**Uncharacterized protein YdjN (ydjN) in Bacillus subtilis**

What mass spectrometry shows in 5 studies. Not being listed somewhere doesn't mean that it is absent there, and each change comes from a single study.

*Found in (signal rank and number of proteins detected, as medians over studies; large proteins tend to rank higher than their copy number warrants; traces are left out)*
• pellicle biofilm	rank 1100 of 2500 (1 study)
• cultured cells	rank 1100 of 1800 (4 studies, 1100 to 1200)

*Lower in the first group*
• 3% ethanol (60 min) vs untreated [Bacillus subtilis PY79 wild-type cells]: 1.8× (n=3)
• 3% ethanol (60 min) vs untreated, in stressosome deletion strain [Bacillus subtilis PY79 cells with clean deletion of rsbRA-rsbS and all other stressosome components]: 2.1× (n=3)
• 3% ethanol (60 min) vs untreated, in rsbRA/rsbS stop-codon strain [Bacillus subtilis PY79 cells with stop codons in rsbRA and rsbS and deletion of other stressosome components]: 3.5× (n=3)